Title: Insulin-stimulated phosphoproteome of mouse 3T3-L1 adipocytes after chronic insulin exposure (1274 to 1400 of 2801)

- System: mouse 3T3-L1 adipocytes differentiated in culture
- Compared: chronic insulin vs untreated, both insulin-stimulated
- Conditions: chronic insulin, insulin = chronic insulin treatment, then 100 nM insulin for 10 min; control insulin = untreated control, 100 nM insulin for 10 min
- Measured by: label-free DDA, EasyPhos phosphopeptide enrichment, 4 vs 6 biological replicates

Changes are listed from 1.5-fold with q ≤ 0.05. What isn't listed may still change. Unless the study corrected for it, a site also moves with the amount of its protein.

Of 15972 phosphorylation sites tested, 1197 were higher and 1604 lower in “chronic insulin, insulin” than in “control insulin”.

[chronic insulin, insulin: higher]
{"Symbol": "Irf2bpl", "Site": "S195", "Protein id": "Q8K3X4", "Protein": "Probable E3 ubiquitin-protein ligase IRF2BPL", "Fold": "1.9-fold", "q": 0.0005}
{"Symbol": "Cast", "Site": "T479", "Protein id": "P51125", "Protein": "Calpastatin", "Fold": "1.9-fold", "q": 0.001}
{"Symbol": "Pxn", "Site": "S322", "Protein id": "Q8VI36", "Protein": "Paxillin", "Fold": "1.9-fold", "q": 0.002}
{"Symbol": "Casc3", "Site": "S145", "Protein id": "Q8K3W3", "Protein": "Protein CASC3", "Fold": "1.9-fold", "q": 0.008}
{"Symbol": "Yap1", "Site": "S112", "Protein id": "P46938", "Protein": "Transcriptional coactivator YAP1", "Fold": "1.9-fold", "q": 0.01}
{"Symbol": "Micall2", "Site": "S150", "Protein id": "Q3TN34", "Protein": "MICAL-like protein 2", "Fold": "1.9-fold", "q": 0.002}
{"Symbol": "Spp1", "Site": "S61 and/or S62", "Protein id": "P10923", "Protein": "Osteopontin", "Fold": "1.9-fold", "q": 0.002}
{"Symbol": "Iws1", "Site": "S183 and/or S185", "Protein id": "Q8C1D8", "Protein": "Protein IWS1 homolog", "Fold": "1.9-fold", "q": 0.01}
{"Symbol": "Rabep2", "Site": "S180", "Protein id": "Q91WG2", "Protein": "Rab GTPase-binding effector protein 2", "Fold": "1.9-fold", "q": 0.02}
{"Symbol": "Junb", "Site": "S256", "Protein id": "P09450", "Protein": "Transcription factor JunB", "Fold": "1.9-fold", "q": 0.01}
{"Symbol": "Sqstm1", "Site": "S275", "Protein id": "Q64337", "Protein": "Sequestosome-1", "Fold": "1.8-fold", "q": 0.02}
{"Symbol": "Zranb2", "Site": "S120", "Protein id": "Q9R020", "Protein": "Zinc finger Ran-binding domain-containing protein 2", "Fold": "1.8-fold", "q": 0.002}
{"Symbol": "Alkbh5", "Site": "S385", "Protein id": "Q3TSG4", "Protein": "RNA demethylase ALKBH5", "Fold": "1.8-fold", "q": 0.0007}
{"Symbol": "G3bp1", "Site": "S149", "Protein id": "P97855", "Protein": "Ras GTPase-activating protein-binding protein 1", "Fold": "1.8-fold", "q": 0.002}
{"Symbol": "Phf10", "Site": "S326", "Protein id": "Q9D8M7", "Protein": "PHD finger protein 10", "Fold": "1.8-fold", "q": 0.001}
{"Symbol": "Tfeb", "Site": "S331", "Protein id": "Q9R210", "Protein": "Transcription factor EB", "Fold": "1.8-fold", "q": 0.004}
{"Symbol": "Tnks1bp1", "Site": "S1375", "Protein id": "P58871", "Protein": "182 kDa tankyrase-1-binding protein", "Fold": "1.8-fold", "q": 0.003}
{"Symbol": "Zc3h13", "Site": "S1090", "Protein id": "E9Q784", "Protein": "Zinc finger CCCH domain-containing protein 13", "Fold": "1.8-fold", "q": 0.05}
{"Symbol": "Akap12", "Site": "S682 and/or S683 and/or S684", "Protein id": "Q9WTQ5", "Protein": "A-kinase anchor protein 12", "Fold": "1.8-fold", "q": 0.007}
{"Symbol": "Afap1l2", "Site": "S213", "Protein id": "Q5DTU0", "Protein": "Actin filament-associated protein 1-like 2", "Fold": "1.8-fold", "q": 0.02}
{"Symbol": "Taf7", "Site": "S256", "Protein id": "Q9R1C0", "Protein": "Transcription initiation factor TFIID subunit 7", "Fold": "1.8-fold", "q": 0.01}
{"Symbol": "Zc3h18", "Site": "S92", "Protein id": "Q0P678", "Protein": "Zinc finger CCCH domain-containing protein 18", "Fold": "1.8-fold", "q": 0.002}
{"Symbol": "Amotl1", "Site": "S728", "Protein id": "Q9D4H4", "Protein": "Angiomotin-like protein 1", "Fold": "1.8-fold", "q": 0.01}
{"Symbol": "Gab2", "Site": "S612", "Protein id": "Q9Z1S8", "Protein": "GRB2-associated-binding protein 2", "Fold": "1.8-fold", "q": 0.002}
{"Symbol": "Pphln1", "Site": "S147", "Protein id": "Q8K2H1", "Protein": "Periphilin-1", "Fold": "1.8-fold", "q": 0.001}
{"Symbol": "Psma5", "Site": "S56", "Protein id": "Q9Z2U1", "Protein": "Proteasome subunit alpha type-5", "Fold": "1.8-fold", "q": 0.002}
{"Symbol": "Bud13", "Site": "S251", "Protein id": "Q8R149", "Protein": "BUD13 homolog", "Fold": "1.8-fold", "q": 0.001}
{"Symbol": "Atxn2", "Site": "S400", "Protein id": "O70305", "Protein": "Ataxin-2", "Fold": "1.8-fold", "q": 0.007}
{"Symbol": "Tgoln1", "Site": "S267", "Protein id": "Q62313", "Protein": "Trans-Golgi network integral membrane protein 1", "Fold": "1.8-fold", "q": 0.0009}
{"Symbol": "Dcun1d3", "Site": "S17", "Protein id": "Q8K0V2", "Protein": "DCN1-like protein 3", "Fold": "1.8-fold", "q": 0.002}
{"Symbol": "Ndufv3", "Site": "S101", "Protein id": "Q8BK30", "Protein": "NADH dehydrogenase [ubiquinone] flavoprotein 3, mitochondrial", "Fold": "1.8-fold", "q": 0.006}
{"Symbol": "Ahnak", "Site": "S1009", "Protein id": "E9Q616", "Protein": "AHNAK nucleoprotein", "Fold": "1.8-fold", "q": 0.04}
{"Symbol": "R3hdm1", "Site": "S262", "Protein id": "E9Q9Q2", "Protein": "R3H domain containing 1", "Fold": "1.8-fold", "q": 0.002}
{"Symbol": "Ahnak", "Site": "S5287", "Protein id": "E9Q616", "Protein": "AHNAK nucleoprotein", "Fold": "1.8-fold", "q": 0.02}
{"Symbol": "Med19", "Site": "S226", "Protein id": "Q8C1S0", "Protein": "Mediator of RNA polymerase II transcription subunit 19", "Fold": "1.8-fold", "q": 0.007}
{"Symbol": "Srsf7", "Site": "S212", "Protein id": "Q8BL97", "Protein": "Serine/arginine-rich splicing factor 7", "Fold": "1.8-fold", "q": 0.01}
{"Symbol": "Bud13", "Site": "T134", "Protein id": "Q8R149", "Protein": "BUD13 homolog", "Fold": "1.8-fold", "q": 0.05}
{"Symbol": "Ptpn12", "Site": "S670", "Protein id": "P35831", "Protein": "Tyrosine-protein phosphatase non-receptor type 12", "Fold": "1.8-fold", "q": 0.001}
{"Symbol": "Znhit3", "Site": "S76", "Protein id": "Q9CQK1", "Protein": "Zinc finger HIT domain-containing protein 3", "Fold": "1.8-fold", "q": 0.006}
{"Symbol": "Lsm12", "Site": "T75", "Protein id": "Q9D0R8", "Protein": "Protein LSM12", "Fold": "1.8-fold", "q": 0.001}
{"Symbol": "Map1a", "Site": "S981", "Protein id": "Q9QYR6", "Protein": "Microtubule-associated protein 1A", "Fold": "1.8-fold", "q": 0.002}
{"Symbol": "Apc", "Site": "S2260", "Protein id": "Q61315", "Protein": "Adenomatous polyposis coli protein", "Fold": "1.8-fold", "q": 0.008}
{"Symbol": "Washc2", "Site": "S533", "Protein id": "Q6PGL7", "Protein": "WASH complex subunit 2", "Fold": "1.8-fold", "q": 0.01}
{"Symbol": "Atn1", "Site": "S168", "Protein id": "O35126", "Protein": "Atrophin-1", "Fold": "1.8-fold", "q": 0.005}
{"Symbol": "Fam193a", "Site": "S1151", "Protein id": "Q8CGI1", "Protein": "Protein FAM193A", "Fold": "1.8-fold", "q": 0.01}
{"Symbol": "Sparcl1", "Site": "S155", "Protein id": "P70663", "Protein": "SPARC-like protein 1", "Fold": "1.8-fold", "q": 0.002}
{"Symbol": "Map1a", "Site": "S1789", "Protein id": "Q9QYR6", "Protein": "Microtubule-associated protein 1A", "Fold": "1.8-fold", "q": 0.002}
{"Symbol": "Zc3h18", "Site": "S530", "Protein id": "Q0P678", "Protein": "Zinc finger CCCH domain-containing protein 18", "Fold": "1.8-fold", "q": 0.004}
{"Symbol": "Ranbp2", "Site": "S2127", "Protein id": "Q9ERU9", "Protein": "E3 SUMO-protein ligase RanBP2", "Fold": "1.8-fold", "q": 0.02}
{"Symbol": "Hmox1", "Site": "S174", "Protein id": "P14901", "Protein": "Heme oxygenase 1", "Fold": "1.8-fold", "q": 0.001}
{"Symbol": "Rnf4", "Site": "S98", "Protein id": "Q9QZS2", "Protein": "E3 ubiquitin-protein ligase RNF4", "Fold": "1.8-fold", "q": 0.01}
{"Symbol": "Caprin1", "Site": "S304", "Protein id": "Q60865", "Protein": "Caprin-1", "Fold": "1.8-fold", "q": 0.002}
{"Symbol": "Pi4k2a", "Site": "S47", "Protein id": "Q2TBE6", "Protein": "Phosphatidylinositol 4-kinase type 2-alpha", "Fold": "1.8-fold", "q": 0.009}
{"Symbol": "Lzts2", "Site": "S572", "Protein id": "Q91YU6", "Protein": "Leucine zipper putative tumor suppressor 2", "Fold": "1.8-fold", "q": 0.003}
{"Symbol": "Bhlhe40", "Site": "S383", "Protein id": "O35185", "Protein": "Class E basic helix-loop-helix protein 40", "Fold": "1.8-fold", "q": 0.002}
{"Symbol": "Rrp15", "Site": "S265", "Protein id": "Q9CYX7", "Protein": "RRP15-like protein", "Fold": "1.8-fold", "q": 0.01}
{"Symbol": "Map4", "Site": "T657", "Protein id": "P27546", "Protein": "Microtubule-associated protein 4", "Fold": "1.8-fold", "q": 0.009}
{"Symbol": "Fsaf1", "Site": "S7", "Protein id": "Q8CIL4", "Protein": "40S small subunit processome assembly factor 1", "Fold": "1.8-fold", "q": 0.04}
{"Symbol": "Pgp", "Site": "S71", "Protein id": "Q8CHP8", "Protein": "Glycerol-3-phosphate phosphatase", "Fold": "1.8-fold", "q": 0.04}
{"Symbol": "Pcdhgc3", "Site": "S769", "Protein id": "Q91XX1", "Protein": "Protocadherin gamma-C3", "Fold": "1.8-fold", "q": 0.001}
{"Symbol": "Apobr", "Site": "S484", "Protein id": "Q8VBT6", "Protein": "Apolipoprotein B receptor", "Fold": "1.8-fold", "q": 0.004}
{"Symbol": "Fbln2", "Site": "T391", "Protein id": "P37889", "Protein": "Fibulin-2", "Fold": "1.8-fold", "q": 0.04}
{"Symbol": "Map1a", "Site": "S1580", "Protein id": "Q9QYR6", "Protein": "Microtubule-associated protein 1A", "Fold": "1.8-fold", "q": 0.03}
{"Symbol": "Washc2", "Site": "T322", "Protein id": "Q6PGL7", "Protein": "WASH complex subunit 2", "Fold": "1.8-fold", "q": 0.02}

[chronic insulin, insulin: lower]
{"Gene": "Pds5b", "Residue": "S1367", "Accession": "Q4VA53", "Description": "Sister chromatid cohesion protein PDS5 homolog B", "Fold": "2.8-fold", "q": 0.008}
{"Gene": "Dtx2", "Residue": "Y214", "Accession": "Q8R3P2", "Description": "Probable E3 ubiquitin-protein ligase DTX2", "Fold": "2.8-fold", "q": 0.03}
{"Gene": "Ptpn14", "Residue": "S314", "Accession": "Q62130", "Description": "Tyrosine-protein phosphatase non-receptor type 14", "Fold": "2.8-fold", "q": 0.03}
{"Gene": "Mocs2", "Residue": "S23", "Accession": "Q9Z223", "Description": "Molybdopterin synthase catalytic subunit", "Fold": "2.8-fold", "q": 0.003}
{"Gene": "Mtss2", "Residue": "Y567", "Accession": "Q6P9S0", "Description": "Protein MTSS 2", "Fold": "2.8-fold", "q": "9e-05"}
{"Gene": "Akap1", "Residue": "T423", "Accession": "O08715", "Description": "A-kinase anchor protein 1, mitochondrial", "Fold": "2.8-fold", "q": 0.03}
{"Gene": "Stat3", "Residue": "S727", "Accession": "P42227", "Description": "Signal transducer and activator of transcription 3", "Fold": "2.8-fold", "q": 0.0003}
{"Gene": "Hmga1", "Residue": "S9", "Accession": "P17095", "Description": "High mobility group protein HMG-I/HMG-Y", "Fold": "2.8-fold", "q": 0.05}
{"Gene": "Nos3", "Residue": "S46", "Accession": "P70313", "Description": "Nitric oxide synthase 3", "Fold": "2.8-fold", "q": 0.001}
{"Gene": "Ano8", "Residue": "S637", "Accession": "Q6PB70", "Description": "Anoctamin-8", "Fold": "2.8-fold", "q": 0.003}
{"Gene": "Nrip1", "Residue": "Y535", "Accession": "Q8CBD1", "Description": "Nuclear receptor-interacting protein 1", "Fold": "2.8-fold", "q": 0.03}
{"Gene": "Rsf1", "Residue": "S1312", "Accession": "E9PWW9", "Description": "Remodeling and spacing factor 1", "Fold": "2.8-fold", "q": 0.001}
{"Gene": "Mybbp1a", "Residue": "S1303", "Accession": "Q7TPV4", "Description": "Myb-binding protein 1A", "Fold": "2.8-fold", "q": 0.02}
{"Gene": "Slc15a4", "Residue": "S299", "Accession": "Q91W98", "Description": "Solute carrier family 15 member 4", "Fold": "2.8-fold", "q": 0.01}
{"Gene": "Ap3d1", "Residue": "S754", "Accession": "O54774", "Description": "AP-3 complex subunit delta-1", "Fold": "2.8-fold", "q": 0.007}
{"Gene": "Frat1", "Residue": "S252", "Accession": "P70339", "Description": "Proto-oncogene FRAT1", "Fold": "2.8-fold", "q": 0.003}
{"Gene": "Pdcd4", "Residue": "S457", "Accession": "Q61823", "Description": "Programmed cell death protein 4", "Fold": "2.7-fold", "q": "4e-05"}
{"Gene": "Asxl2", "Residue": "S590", "Accession": "Q8BZ32", "Description": "Putative Polycomb group protein ASXL2", "Fold": "2.7-fold", "q": 0.002}
{"Gene": "Ahctf1", "Residue": "S528", "Accession": "Q8CJF7", "Description": "Protein ELYS", "Fold": "2.7-fold", "q": 0.01}
{"Gene": "Eps15l1", "Residue": "S695", "Accession": "Q60902", "Description": "Epidermal growth factor receptor substrate 15-like 1", "Fold": "2.7-fold", "q": 0.0001}
{"Gene": "Shc1", "Residue": "S139", "Accession": "P98083", "Description": "SHC-transforming protein 1", "Fold": "2.7-fold", "q": "7e-05"}
{"Gene": "Pi4k2a", "Residue": "S9", "Accession": "Q2TBE6", "Description": "Phosphatidylinositol 4-kinase type 2-alpha", "Fold": "2.7-fold", "q": 0.009}
{"Gene": "Ccm2", "Residue": "S402", "Accession": "Q8K2Y9", "Description": "Cerebral cavernous malformations protein 2 homolog", "Fold": "2.7-fold", "q": 0.01}
{"Gene": "Farp2", "Residue": "S1058", "Accession": "Q91VS8", "Description": "FERM, ARHGEF and pleckstrin domain-containing protein 2", "Fold": "2.7-fold", "q": 0.002}
{"Gene": "Pde3b", "Residue": "S277", "Accession": "Q61409", "Description": "cGMP-inhibited 3',5'-cyclic phosphodiesterase 3B", "Fold": "2.7-fold", "q": 0.05}
{"Gene": "Plekhg3", "Residue": "S76", "Accession": "Q4VAC9", "Description": "Pleckstrin homology domain-containing family G member 3", "Fold": "2.7-fold", "q": 0.0003}
{"Gene": "Usp24", "Residue": "S85", "Accession": "B1AY13", "Description": "Ubiquitin carboxyl-terminal hydrolase 24", "Fold": "2.7-fold", "q": 0.004}
{"Gene": "Syvn1", "Residue": "S608", "Accession": "Q9DBY1", "Description": "E3 ubiquitin-protein ligase synoviolin", "Fold": "2.7-fold", "q": 0.002}
{"Gene": "Anp32a", "Residue": "S17", "Accession": "O35381", "Description": "Acidic leucine-rich nuclear phosphoprotein 32 family member A", "Fold": "2.7-fold", "q": 0.02}
{"Gene": "Kdm5c", "Residue": "S317", "Accession": "P41230", "Description": "Lysine-specific demethylase 5C", "Fold": "2.7-fold", "q": 0.002}
{"Gene": "Nolc1", "Residue": "T600", "Accession": "E9Q5C9", "Description": "Nucleolar and coiled-body phosphoprotein 1", "Fold": "2.7-fold", "q": 0.0008}
{"Gene": "Hspa12b", "Residue": "S276", "Accession": "Q9CZJ2", "Description": "Heat shock 70 kDa protein 12B", "Fold": "2.7-fold", "q": 0.0002}
{"Gene": "Pi4ka", "Residue": "S233", "Accession": "E9Q3L2", "Description": "Phosphatidylinositol 4-kinase alpha", "Fold": "2.7-fold", "q": 0.02}
{"Gene": "Tnk2", "Residue": "T618", "Accession": "O54967", "Description": "Activated CDC42 kinase 1", "Fold": "2.7-fold", "q": 0.03}
{"Gene": "Tnks1bp1", "Residue": "S869", "Accession": "P58871", "Description": "182 kDa tankyrase-1-binding protein", "Fold": "2.7-fold", "q": 0.0004}
{"Gene": "Luc7l3", "Residue": "T303", "Accession": "Q5SUF2", "Description": "Luc7-like protein 3", "Fold": "2.7-fold", "q": 0.02}
{"Gene": "Stx4", "Residue": "Y251", "Accession": "P70452", "Description": "Syntaxin-4", "Fold": "2.7-fold", "q": 0.002}
{"Gene": "Prkaa1", "Residue": "S496", "Accession": "Q5EG47", "Description": "5'-AMP-activated protein kinase catalytic subunit alpha-1", "Fold": "2.7-fold", "q": "5e-05"}
{"Gene": "Sesn1", "Residue": "T320", "Accession": "P58006", "Description": "Sestrin-1", "Fold": "2.7-fold", "q": 0.009}
{"Gene": "Cdc42ep1", "Residue": "T197", "Accession": "Q91W92", "Description": "Cdc42 effector protein 1", "Fold": "2.7-fold", "q": 0.03}
{"Gene": "Syne2", "Residue": "S4184", "Accession": "Q6ZWQ0", "Description": "Nesprin-2", "Fold": "2.7-fold", "q": 0.001}
{"Gene": "Taf9", "Residue": "S149", "Accession": "Q8VI33", "Description": "Transcription initiation factor TFIID subunit 9", "Fold": "2.7-fold", "q": 0.0006}
{"Gene": "Senp7", "Residue": "S12", "Accession": "Q8BUH8", "Description": "Sentrin-specific protease 7", "Fold": "2.7-fold", "q": "9e-05"}
{"Gene": "Epb41l1", "Residue": "S541", "Accession": "Q9Z2H5", "Description": "Band 4.1-like protein 1", "Fold": "2.7-fold", "q": 0.006}
{"Gene": "Sox5", "Residue": "S414", "Accession": "P35710", "Description": "Transcription factor SOX-5", "Fold": "2.7-fold", "q": 0.03}
{"Gene": "Ppp1r12a", "Residue": "S507", "Accession": "Q9DBR7", "Description": "Protein phosphatase 1 regulatory subunit 12A", "Fold": "2.7-fold", "q": 0.0002}
{"Gene": "Ddb2", "Residue": "S12", "Accession": "Q99J79", "Description": "DNA damage-binding protein 2", "Fold": "2.7-fold", "q": 0.002}
{"Gene": "Bbx", "Residue": "S159", "Accession": "Q8VBW5", "Description": "HMG box transcription factor BBX", "Fold": "2.6-fold", "q": 0.0009}
{"Gene": "Epn1", "Residue": "S453", "Accession": "Q80VP1", "Description": "Epsin-1", "Fold": "2.6-fold", "q": 0.05}
{"Gene": "Pfkfb3", "Residue": "S490", "Accession": "A7UAK5", "Description": "6-phosphofructo-2-kinase/fructose-2, 6-biphosphatase 3 splice variant 2", "Fold": "2.6-fold", "q": 0.002}
{"Gene": "Tns1", "Residue": "S963", "Accession": "E9Q0S6", "Description": "Tensin-1", "Fold": "2.6-fold", "q": 0.04}
{"Gene": "Tns1", "Residue": "S966", "Accession": "E9Q0S6", "Description": "Tensin-1", "Fold": "2.6-fold", "q": 0.04}
{"Gene": "Bltp1", "Residue": "S3653", "Accession": "A2AAE1", "Description": "Bridge-like lipid transfer protein family member 1", "Fold": "2.6-fold", "q": 0.005}
{"Gene": "Kdm2a", "Residue": "S721", "Accession": "P59997", "Description": "Lysine-specific demethylase 2A", "Fold": "2.6-fold", "q": 0.03}
{"Gene": "Unk", "Residue": "S378", "Accession": "Q8BL48", "Description": "RING finger protein unkempt homolog", "Fold": "2.6-fold", "q": 0.04}
{"Gene": "Eif4g3", "Residue": "S436", "Accession": "Q80XI3", "Description": "Eukaryotic translation initiation factor 4 gamma 3", "Fold": "2.6-fold", "q": 0.002}
{"Gene": "Ep400", "Residue": "S1650", "Accession": "Q8CHI8", "Description": "E1A-binding protein p400", "Fold": "2.6-fold", "q": 0.008}
{"Gene": "Slc1a3", "Residue": "Y523", "Accession": "P56564", "Description": "Excitatory amino acid transporter 1", "Fold": "2.6-fold", "q": 0.001}
{"Gene": "Tns1", "Residue": "S154", "Accession": "E9Q0S6", "Description": "Tensin-1", "Fold": "2.6-fold", "q": 0.04}
{"Gene": "Camsap1", "Residue": "S1069", "Accession": "A2AHC3", "Description": "Calmodulin-regulated spectrin-associated protein 1", "Fold": "2.6-fold", "q": 0.0002}
{"Gene": "Abl2", "Residue": "S936", "Accession": "Q4JIM5", "Description": "Tyrosine-protein kinase ABL2", "Fold": "2.6-fold", "q": 0.002}
{"Gene": "Naa80", "Residue": "S44", "Accession": "Q9R123", "Description": "N-alpha-acetyltransferase 80", "Fold": "2.6-fold", "q": 0.0004}
{"Gene": "Polr1g", "Residue": "S170", "Accession": "Q76KJ5", "Description": "DNA-directed RNA polymerase I subunit RPA34", "Fold": "2.6-fold", "q": 0.03}